== TRA1A – Phosphatidylinositol 3-and 4-kinase family protein with FAT domain-containing protein in Arabidopsis thaliana ==

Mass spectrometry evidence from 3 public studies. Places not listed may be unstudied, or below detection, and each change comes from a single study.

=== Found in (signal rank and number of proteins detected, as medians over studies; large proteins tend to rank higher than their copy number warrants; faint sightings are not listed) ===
- seed [#2800 of 7800 (1 study)]

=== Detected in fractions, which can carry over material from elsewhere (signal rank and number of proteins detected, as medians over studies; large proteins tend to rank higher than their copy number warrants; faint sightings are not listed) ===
- inflorescence, nuclei-enriched extract [#560 of 3200 (1 study)]

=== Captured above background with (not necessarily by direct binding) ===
- RGA-TurboID pull-down vs GFP-TurboID control — streptavidin pull-downs from Arabidopsis thaliana seedlings expressing RGA-TurboID vs streptavidin pull-downs from Arabidopsis thaliana seedlings expressing GFP-TurboID — 2.6-fold (n=3)